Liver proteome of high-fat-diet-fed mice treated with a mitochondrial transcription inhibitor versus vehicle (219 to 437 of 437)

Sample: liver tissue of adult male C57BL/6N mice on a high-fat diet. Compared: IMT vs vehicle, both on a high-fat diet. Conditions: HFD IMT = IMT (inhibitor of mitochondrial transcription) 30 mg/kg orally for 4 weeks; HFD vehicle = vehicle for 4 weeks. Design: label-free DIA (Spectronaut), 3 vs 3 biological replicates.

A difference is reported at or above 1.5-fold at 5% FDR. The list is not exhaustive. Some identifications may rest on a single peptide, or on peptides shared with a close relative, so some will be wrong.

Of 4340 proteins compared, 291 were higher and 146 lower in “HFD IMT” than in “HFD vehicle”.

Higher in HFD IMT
• Hax1 — 1.8x, 3/3 agree
• Stoml2 — 1.8x, 3/3 agree
• Pex11a — 1.8x, 3/3 agree
• Hcrtr2 — 1.8x, 3/3 agree
• Atp5if1 — 1.8x, 3/3 agree
• Aldh4a1 — 1.8x, 3/3 agree
• Acat1 — 1.8x, 3/3 agree
• Q8VE95 UPF0598 protein C8orf82 homolog — 1.8x, 3/3 agree
• Aass — 1.8x, 3/3 agree
• Hscb — 1.7x, 3/3 agree
• Tmem11 — 1.7x, 3/3 agree
• Pdp2 — 1.7x, 3/3 agree
• Fmo4 — 1.7x, 3/3 agree
• Apoc2 — 1.7x, 3/3 agree
• Triap1 — 1.7x, 3/3 agree
• Timm22 — 1.7x, 3/3 agree
• Hadhb — 1.7x, 3/3 agree
• Isoc2b — 1.7x, 3/3 agree
• Suclg1 — 1.7x, 3/3 agree
• Phb2 — 1.7x, 3/3 agree
• Smim20 — 1.7x, 3/3 agree
• Pmpca — 1.7x, 3/3 agree
• Gpt2 — 1.7x, 3/3 agree
• Tns2 — 1.7x, 3/3 agree
• Auh — 1.7x, 3/3 agree
• Sod2 — 1.7x, 3/3 agree
• Mdh2 — 1.7x, 3/3 agree
• Parl — 1.7x, 3/3 agree
• Msrb2 — 1.7x, 3/3 agree
• Smim26 — 1.7x, 3/3 agree
• Hspd1 — 1.7x, 3/3 agree
• Etfb — 1.7x, 3/3 agree
• Sugct — 1.7x, 3/3 agree
• Adck5 — 1.7x, 3/3 agree
• Ears2 — 1.7x, 3/3 agree
• Fahd1 — 1.7x, 3/3 agree
• Vwa8 — 1.7x, 3/3 agree
• Dmac1 — 1.7x, 3/3 agree
• Timm29 — 1.7x, 3/3 agree
• Mtfp1 — 1.7x, 3/3 agree
• Por — 1.7x, 3/3 agree
• Atpaf1 — 1.7x, 3/3 agree
• Lyrm4 — 1.7x, 3/3 agree
• Dhtkd1 — 1.7x, 3/3 agree
• Fads2 — 1.7x, 3/3 agree
• Dld — 1.7x, 3/3 agree
• Gfer — 1.7x, 3/3 agree
• Hspe1 — 1.7x, 3/3 agree
• Hdhd5 — 1.7x, 3/3 agree
• Grpel1 — 1.7x, 3/3 agree
• Bdh1 — 1.7x, 3/3 agree
• Txn2 — 1.7x, 3/3 agree
• Romo1 — 1.7x, 3/3 agree
• Nmnat3 — 1.6x, 3/3 agree
• Hccs — 1.6x, 3/3 agree
• Fahd2a — 1.6x, 3/3 agree
• Dnajc11 — 1.6x, 3/3 agree
• Slc25a3 — 1.6x, 3/3 agree
• Cadps — 1.6x, 3/3 agree
• Phb1 — 1.6x, 3/3 agree
• Cycs — 1.6x, 3/3 agree
• Dlst — 1.6x, 3/3 agree
• Dbt — 1.6x, 3/3 agree
• Maob — 1.6x, 3/3 agree
• Ak2 — 1.6x, 3/3 agree
• Ppif — 1.6x, 3/3 agree
• Aldh6a1 — 1.6x, 3/3 agree
• Txnrd2 — 1.6x, 3/3 agree
• Mipep — 1.6x, 3/3 agree
• Serhl — 1.6x, 3/3 agree
• Abat — 1.6x, 3/3 agree
• Sardh — 1.6x, 3/3 agree
• Mtres1 — 1.6x, 3/3 agree
• Chdh — 1.6x, 3/3 agree
• Sars2 — 1.6x, 3/3 agree
• Mtch2 — 1.6x, 3/3 agree
• Hint2 — 1.6x, 3/3 agree
• Gstt2 — 1.6x, 3/3 agree
• Acad12 — 1.6x, 3/3 agree
• Ccdc51 — 1.6x, 3/3 agree
• Amt — 1.6x, 3/3 agree
• Timm10 — 1.6x, 3/3 agree
• Tst — 1.6x, 3/3 agree
• Timm8a1 — 1.6x, 3/3 agree
• Sfxn2 — 1.6x, 3/3 agree
• Gpd2 — 1.6x, 3/3 agree
• Ndufaf7 — 1.6x, 3/3 agree
• Slc25a15 — 1.6x, 3/3 agree
• Eci2 — 1.6x, 3/3 agree
• Hmgcs2 — 1.6x, 3/3 agree
• Micos13 — 1.6x, 3/3 agree
• Ccl27 — 1.6x, 3/3 agree
• Isca2 — 1.6x, 3/3 agree
• Vdac3 — 1.6x, 3/3 agree
• Timm44 — 1.6x, 3/3 agree
• Asb6 — 1.6x, 3/3 agree
• Nceh1 — 1.6x, 3/3 agree
• Suclg2 — 1.6x, 3/3 agree
• Sdhaf1 — 1.6x, 3/3 agree
• Mccc1 — 1.6x, 3/3 agree
• Gatd3 — 1.6x, 3/3 agree
• Glud1 — 1.6x, 3/3 agree
• Cbr4 — 1.6x, 3/3 agree
• Agmat — 1.6x, 3/3 agree
• Hmgcs1 — 1.6x, 3/3 agree
• Sdhb — 1.6x, 3/3 agree
• Eml2 — 1.6x, 3/3 agree
• L2hgdh — 1.6x, 3/3 agree
• Crot — 1.6x, 3/3 agree
• Idh3b — 1.6x, 3/3 agree
• Micu1 — 1.6x, 3/3 agree
• Pmpcb — 1.6x, 3/3 agree
• Slc25a42 — 1.6x, 3/3 agree
• Mccc2 — 1.6x, 3/3 agree
• Cmc2 — 1.6x, 3/3 agree
• Hibch — 1.6x, 3/3 agree
• Cyp27a1 — 1.6x, 3/3 agree
• Aco2 — 1.6x, 3/3 agree
• Agxt2 — 1.6x, 3/3 agree
• Echdc3 — 1.6x, 3/3 agree
• Pdha2 — 1.6x, 3/3 agree
• Ndufaf6 — 1.6x, 3/3 agree
• Acsl4 — 1.6x, 3/3 agree
• Lonp1 — 1.6x, 3/3 agree
• Ank1 — 1.6x, 3/3 agree
• Chchd6 — 1.6x, 3/3 agree
• Cpt2 — 1.6x, 3/3 agree
• Ppm1k — 1.6x, 3/3 agree
• Prpf39 — 1.6x, 3/3 agree
• Hadha — 1.6x, 3/3 agree
• Vnn1 — 1.5x, 3/3 agree
• Pdhb — 1.5x, 3/3 agree
• Echs1 — 1.5x, 3/3 agree
• Nadk2 — 1.5x, 3/3 agree
• Oma1 — 1.5x, 3/3 agree
• Ptpmt1 — 1.5x, 3/3 agree
• Tmem126a — 1.5x, 3/3 agree
• Them4 — 1.5x, 3/3 agree
• Slc1a2 — 1.5x, 3/3 agree
• Slc25a22 — 1.5x, 3/3 agree
• Dmgdh — 1.5x, 3/3 agree
• Hsd17b8 — 1.5x, 3/3 agree
• Echdc2 — 1.5x, 3/3 agree
• Etfdh — 1.5x, 3/3 agree
• Immt — 1.5x, 3/3 agree
• Opa1 — 1.5x, 3/3 agree
• Lactb — 1.5x, 3/3 agree
• Aldh5a1 — 1.5x, 3/3 agree
• Comtd1 — 1.5x, 3/3 agree
• Cyp1a2 — 1.5x, 3/3 agree
• Hdhd3 — 1.5x, 3/3 agree
• Pus10 — 1.5x, 3/3 agree
• Fdxr — 1.5x, 3/3 agree
• Dlat — 1.5x, 3/3 agree
• Gm17949 — 1.5x, 3/3 agree
• Gstk1 — 1.5x, 3/3 agree
• Pnpla8 — 1.5x, 3/3 agree
• Acads — 1.5x, 3/3 agree
• Nubpl — 1.5x, 3/3 agree
• Pxmp4 — 1.5x, 3/3 agree
• Lars2 — 1.5x, 3/3 agree
• Acp6 — 1.5x, 3/3 agree
• Sdha — 1.5x, 3/3 agree
• Cisd1 — 1.5x, 3/3 agree
• Fam162a — 1.5x, 3/3 agree
• Ppa2 — 1.5x, 3/3 agree
• Apool — 1.5x, 3/3 agree
• Slc25a13 — 1.5x, 3/3 agree
• Prdx3 — 1.5x, 3/3 agree
• Fhit — 1.5x, 3/3 agree
• Ogdh — 1.5x, 3/3 agree
• Cpt1a — 1.5x, 3/3 agree
• Got2 — 1.5x, 3/3 agree
• Dguok — 1.5x, 3/3 agree
• Atad3a — 1.5x, 3/3 agree
• Apoo — 1.5x, 3/3 agree
• Gnas — 1.5x, 3/3 agree
• Acot13 — 1.5x, 3/3 agree
• Gde1 — 1.5x, 3/3 agree
• Erg28 — 1.5x, 3/3 agree
• Ptges2 — 1.5x, 3/3 agree
• Mcat — 1.5x, 3/3 agree
• Hspb1 — 1.5x, 3/3 agree

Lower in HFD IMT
• Mrps27 — 2.2x, 3/3 agree
• Ndufs7 — 2.2x, 3/3 agree
• Ndufa3 — 2.2x, 3/3 agree
• Uqcrc1 — 2.2x, 3/3 agree
• Ndufb11 — 2.2x, 3/3 agree
• Uqcrq — 2.1x, 3/3 agree
• Ndufs3 — 2.1x, 3/3 agree
• Ap1m2 — 2.1x, 3/3 agree
• Mrpl23 — 2.1x, 3/3 agree
• Tmem126b — 2.1x, 3/3 agree
• Plin3 — 2.1x, 3/3 agree
• Uqcrfs1 — 2.1x, 3/3 agree
• Pklr — 2.1x, 3/3 agree
• Ndufa9 — 2x, 3/3 agree
• Itgb7 — 2x, 3/3 agree
• Ndufaf1 — 1.9x, 3/3 agree
• Mrps10 — 1.9x, 3/3 agree
• Ndufs8 — 1.9x, 3/3 agree
• Ndufb10 — 1.9x, 3/3 agree
• Ndufa5 — 1.9x, 3/3 agree
• Mup19 — 1.8x, 3/3 agree
• Ephb6 — 1.7x, 3/3 agree
• Gm2a — 1.7x, 3/3 agree
• Pkm — 1.7x, 3/3 agree
• Tufm — 1.7x, 3/3 agree
• Etnk1 — 1.6x, 3/3 agree
• Rrbp1 — 1.6x, 3/3 agree
• Mtatp8 — 1.6x, 3/3 agree
• Ptprf — 1.6x, 3/3 agree
• Tkfc — 1.6x, 3/3 agree
• Ggcx — 1.6x, 3/3 agree
• Abcg8 — 1.5x, 3/3 agree
• Mrps34 — 1.5x, 3/3 agree
• Lmna — 1.5x, 3/3 agree
• Ero1b — 1.5x, 3/3 agree
• Khk — 1.5x, 3/3 agree